F-box only protein 16 (FBXO16), Homo sapiens

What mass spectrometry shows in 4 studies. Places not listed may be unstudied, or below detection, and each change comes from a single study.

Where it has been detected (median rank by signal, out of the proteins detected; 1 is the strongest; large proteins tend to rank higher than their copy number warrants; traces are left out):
hepatocyte spheroids; no. 2100 of 3700 (1 study)
blastocyst; no. 2600 of 5800 (1 study)

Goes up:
day 10 of neuronal differentiation vs undifferentiated iPSCs, in human KOLF2.1J iPSCs differentiated into neurons in culture: 1.6-fold (n=5)
day 21 of neuronal differentiation vs undifferentiated iPSCs, in human KOLF2.1J iPSCs differentiated into neurons in culture: 1.7-fold (n=5)

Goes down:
iPSC 201B7 vs parental dermal fibroblasts, in human induced pluripotent stem cells 201B7 vs human dermal fibroblasts HDF1388 in culture: quantified only in Fibroblasts (n=3)